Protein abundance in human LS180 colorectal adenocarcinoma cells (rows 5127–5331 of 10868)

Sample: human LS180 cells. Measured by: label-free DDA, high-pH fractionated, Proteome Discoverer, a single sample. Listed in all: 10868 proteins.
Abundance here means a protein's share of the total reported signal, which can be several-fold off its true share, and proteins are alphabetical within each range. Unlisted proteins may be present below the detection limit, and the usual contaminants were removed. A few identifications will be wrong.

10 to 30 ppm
• ABT1 (Activator of basal transcription 1)
• ACAD10 (Acyl-CoA dehydrogenase family member 10)
• ADH7 (All-trans-retinol dehydrogenase [NAD(+)] ADH7)
• ALG9 (Alpha-1,2-mannosyltransferase ALG9)
• ALKBH8 (tRNA (carboxymethyluridine(34)-5-O)-methyltransferase ALKBH8)
• AMBRA1 (Activating molecule in BECN1-regulated autophagy protein 1)
• ANKRD44 (Serine/threonine-protein phosphatase 6 regulatory ankyrin repeat subunit B)
• ARHGAP6 (Rho GTPase-activating protein 6)
• ASF1B (Histone chaperone ASF1B)
• ASRGL1 (Isoaspartyl peptidase/L-asparaginase)
• ATAD5 (ATPase family AAA domain-containing protein 5)
• ATG14 (Beclin 1-associated autophagy-related key regulator)
• ATP6AP2 (Renin receptor)
• ATP7B (Copper-transporting ATPase 2)
• AVEN (Cell death regulator Aven)
• BARD1 (BRCA1-associated RING domain protein 1)
• BAX (Apoptosis regulator BAX)
• BBX (HMG box transcription factor BBX)
• BCORL1 (BCL-6 corepressor-like protein 1)
• BICD2 (Protein bicaudal D homolog 2)
• BLOC1S3 (Biogenesis of lysosome-related organelles complex 1 subunit 3)
• BORCS6 (BLOC-1-related complex subunit 6)
• BRD3 (Bromodomain-containing protein 3)
• C1orf122 (Uncharacterized protein C1orf122)
• C3 (Complement C3)
• C5orf22 (UPF0489 protein C5orf22)
• CAMK1D (Calcium/calmodulin-dependent protein kinase type 1D)
• CAMK2B (Calcium/calmodulin-dependent protein kinase type II subunit beta)
• CAPN15 (Calpain-15)
• CBX4 (E3 SUMO-protein ligase CBX4)
• CCNY (Cyclin-Y)
• CDC123 (Translation initiation factor eIF2 assembly protein)
• CDH1 (Cadherin-1)
• CDKN2AIPNL (CDKN2AIP N-terminal-like protein)
• CHCHD5 (Coiled-coil-helix-coiled-coil-helix domain-containing protein 5)
• CHRAC1 (Chromatin accessibility complex protein 1)
• CIAO3 (Cytosolic iron-sulfur assembly component 3)
• CIC (Protein capicua homolog)
• CKS1B (Cyclin-dependent kinases regulatory subunit 1)
• CLNS1A (Methylosome subunit pICln)
• CUL7 (Cullin-7)
• CYB5R4 (Cytochrome b5 reductase 4)
• DCP1B (mRNA-decapping enzyme 1B)
• DDHD2 (Triacylglycerol hydrolase DDHD2)
• DDR2 (Discoidin domain-containing receptor 2)
• DGKA (Diacylglycerol kinase alpha)
• DROSHA (Ribonuclease 3)
• DUSP11 (RNA/RNP complex-1-interacting phosphatase)
• DYM (Dymeclin)
• EEF1AKMT4 (EEF1A lysine methyltransferase 4)
• EHD2 (EH domain-containing protein 2)
• ELF2 (ETS-related transcription factor Elf-2)
• ELOF1 (Transcription elongation factor 1 homolog)
• ELP4 (Elongator complex protein 4)
• ENOPH1 (Enolase-phosphatase E1)
• EPG5 (Ectopic P granules protein 5 homolog)
• EVI5 (Ecotropic viral integration site 5 protein homolog)
• EXOC6B (Exocyst complex component 6B)
• EXOG (Nuclease EXOG, mitochondrial)
• EXTL2 (Exostosin-like 2)
• FABP6 (Gastrotropin)
• FADD (FAS-associated death domain protein)
• FAIM (Fas apoptotic inhibitory molecule 1)
• FAM32A (Protein FAM32A)
• FAM83F (Protein FAM83F)
• FAM83G (Protein FAM83G)
• FBXO28 (F-box only protein 28)
• FHL3 (Four and a half LIM domains protein 3)
• FKBP10 (Peptidyl-prolyl cis-trans isomerase FKBP10)
• FOXA1 (Hepatocyte nuclear factor 3-alpha)
• FOXP1 (Forkhead box protein P1)
• FZR1 (Fizzy-related protein homolog)
• GALNT14 (Polypeptide N-acetylgalactosaminyltransferase 14)
• GALT (Galactose-1-phosphate uridylyltransferase)
• GATC (Glutamyl-tRNA(Gln) amidotransferase subunit C, mitochondrial)
• GMEB2 (Glucocorticoid modulatory element-binding protein 2)
• GNPDA2 (Glucosamine-6-phosphate deaminase 2)
• GPATCH1 (G patch domain-containing protein 1)
• GSTCD (Glutathione S-transferase C-terminal domain-containing protein)
• HPSE (Heparanase)
• HSD11B2 (11-beta-hydroxysteroid dehydrogenase type 2)
• INPP5B (Type II inositol 1,4,5-trisphosphate 5-phosphatase)
• INPP5F (Phosphatidylinositide phosphatase SAC2)
• INTS2 (Integrator complex subunit 2)
• JTB (Protein JTB)
• KANSL1 (KAT8 regulatory NSL complex subunit 1)
• KBTBD6 (Kelch repeat and BTB domain-containing protein 6)
• KIRREL1 (Kin of IRRE-like protein 1)
• KLK10 (Kallikrein-10)
• LETMD1 (LETM1 domain-containing protein 1)
• LIN54 (Protein lin-54 homolog)
• LMF2 (Lipase maturation factor 2)
• LRRC42 (Leucine-rich repeat-containing protein 42)
• MACC1 (Metastasis-associated in colon cancer protein 1)
• MAGI3 (Membrane-associated guanylate kinase, WW and PDZ domain-containing protein 3)
• MAML1 (Mastermind-like protein 1)
• MAP3K5 (Mitogen-activated protein kinase kinase kinase 5)
• MAP4K5 (Mitogen-activated protein kinase kinase kinase kinase 5)
• MAU2 (MAU2 chromatid cohesion factor homolog)
• MED20 (Mediator of RNA polymerase II transcription subunit 20)
• MEN1 (Menin)
• MGAT5 (Alpha-1,6-mannosylglycoprotein 6-beta-N-acetylglucosaminyltransferase A)
• Mgu (Uroporphyrinogen-III synthase)
• MIF4GD (MIF4G domain-containing protein)
• MKRN1 (E3 ubiquitin-protein ligase makorin-1)
• MON1B (Vacuolar fusion protein MON1 homolog B)
• MRPL33 (Large ribosomal subunit protein bL33m)
• MRPS12 (Small ribosomal subunit protein uS12m)
• MRPS21 (Small ribosomal subunit protein bS21m)
• MTARC2 (Mitochondrial amidoxime reducing component 2)
• NDE1 (Nuclear distribution protein nudE homolog 1)
• NFAT5 (Nuclear factor of activated T-cells 5)
• NIN (Ninein)
• NRDE2 (Nuclear exosome regulator NRDE2)
• OBSL1 (Obscurin-like protein 1)
• OSBPL2 (Oxysterol-binding protein-related protein 2)
• PAGE1 (P antigen family member 1)
• PALS1 (Protein PALS1)
• PARP12 (Protein mono-ADP-ribosyltransferase PARP12)
• PASK (PAS domain-containing serine/threonine-protein kinase)
• PAXIP1 (PAX-interacting protein 1)
• PCDHGC3 (Protocadherin gamma-C3)
• PDE3B (cGMP-inhibited 3',5'-cyclic phosphodiesterase 3B)
• PDP2 ([Pyruvate dehydrogenase [acetyl-transferring]]-phosphatase 2, mitochondrial)
• PIGO (GPI ethanolamine phosphate transferase 3, catalytic subunit)
• PIP4K2B (Phosphatidylinositol 5-phosphate 4-kinase type-2 beta)
• PIP5K1A (Phosphatidylinositol 4-phosphate 5-kinase type-1 alpha)
• PLCB4 (1-phosphatidylinositol 4,5-bisphosphate phosphodiesterase beta-4)
• PLEKHF2 (Pleckstrin homology domain-containing family F member 2)
• PLEKHM2 (Pleckstrin homology domain-containing family M member 2)
• POLR2I (DNA-directed RNA polymerase II subunit RPB9)
• PPM1F (Protein phosphatase 1F)
• PPP2CB (Serine/threonine-protein phosphatase 2A catalytic subunit beta isoform)
• PPP2R5C (Serine/threonine-protein phosphatase 2A 56 kDa regulatory subunit gamma isoform)
• PPP4R3B (Serine/threonine-protein phosphatase 4 regulatory subunit 3B)
• PRCP (Lysosomal Pro-X carboxypeptidase)
• PRMT9 (Protein arginine N-methyltransferase 9)
• PROCR (Endothelial protein C receptor)
• PRR15L (Proline-rich protein 15-like protein)
• PRXL2B (Prostamide/prostaglandin F synthase)
• PSMG4 (Proteasome assembly chaperone 4)
• QSOX1 (Sulfhydryl oxidase 1)
• RAB3IP (Rab-3A-interacting protein)
• RAD54L2 (Helicase ARIP4)
• RALGPS2 (Ras-specific guanine nucleotide-releasing factor RalGPS2)
• RAP2B (Ras-related protein Rap-2b)
• RBM45 (RNA-binding protein 45)
• RBX1 (E3 ubiquitin-protein ligase RBX1)
• RWDD1 (RWD domain-containing protein 1)
• SASH1 (SAM and SH3 domain-containing protein 1)
• SCAP (Sterol regulatory element-binding protein cleavage-activating protein)
• SFMBT1 (Scm-like with four MBT domains protein 1)
• SFT2D3 (Vesicle transport protein SFT2C)
• SINHCAF (SIN3-HDAC complex-associated factor)
• SLC39A10 (Zinc transporter ZIP10)
• SMAD1 (Mothers against decapentaplegic homolog 1)
• SMN1 (Survival motor neuron protein)
• SNRNP27 (U4/U6.U5 small nuclear ribonucleoprotein 27 kDa protein)
• SNX15 (Sorting nexin-15)
• SPATA20 (Spermatogenesis-associated protein 20)
• SPECC1 (Cytospin-B)
• SPIN1 (Spindlin-1)
• SRXN1 (Sulfiredoxin-1)
• STARD7 (StAR-related lipid transfer protein 7, mitochondrial)
• STING1 (Stimulator of interferon genes protein)
• STK11IP (Serine/threonine-protein kinase 11-interacting protein)
• STX17 (Syntaxin-17)
• STX6 (Syntaxin-6)
• SULT2B1 (Sulfotransferase 2B1)
• TAF10 (Transcription initiation factor TFIID subunit 10)
• TAOK2 (Serine/threonine-protein kinase TAO2)
• TAPT1 (Transmembrane anterior posterior transformation protein 1 homolog)
• TBC1D23 (TBC1 domain family member 23)
• TBC1D8B (TBC1 domain family member 8B)
• TCF7L2 (Transcription factor 7-like 2)
• TIMM17B (Mitochondrial import inner membrane translocase subunit Tim17-B)
• TIMM23B (Mitochondrial import inner membrane translocase subunit Tim23B)
• TJAP1 (Tight junction-associated protein 1)
• TLK1 (Serine/threonine-protein kinase tousled-like 1)
• TMEM120A (Transmembrane protein 120A)
• TMEM245 (Transmembrane protein 245)
• TMEM65 (Transmembrane protein 65)
• TMT1A (Thiol S-methyltransferase TMT1A)
• TMUB2 (Transmembrane and ubiquitin-like domain-containing protein 2)
• TP53BP2 (Apoptosis-stimulating of p53 protein 2)
• TP53I3 (Quinone oxidoreductase PIG3)
• TPPP (Tubulin polymerization-promoting protein)
• TRADD (Tumor necrosis factor receptor type 1-associated DEATH domain protein)
• TTC13 (Tetratricopeptide repeat protein 13)
• TTC9C (Tetratricopeptide repeat protein 9C)
• TTL (Tubulin--tyrosine ligase)
• TUBB6 (Tubulin beta-6 chain)
• UBXN8 (UBX domain-containing protein 8)
• UCKL1 (Uridine-cytidine kinase-like 1)
• ULBP2 (UL16-binding protein 2)
• USP38 (Ubiquitin carboxyl-terminal hydrolase 38)
• VILL (Villin-like protein)
• VPS41 (Vacuolar protein sorting-associated protein 41 homolog)
• WDR24 (GATOR2 complex protein WDR24)
• WDSUB1 (WD repeat, SAM and U-box domain-containing protein 1)
• WRAP53 (Telomerase Cajal body protein 1)
• XXYLT1 (Xyloside xylosyltransferase 1)
• ZDHHC6 (Palmitoyltransferase ZDHHC6)
• ZNF428 (Zinc finger protein 428)
• ZNF511 (Zinc finger protein 511)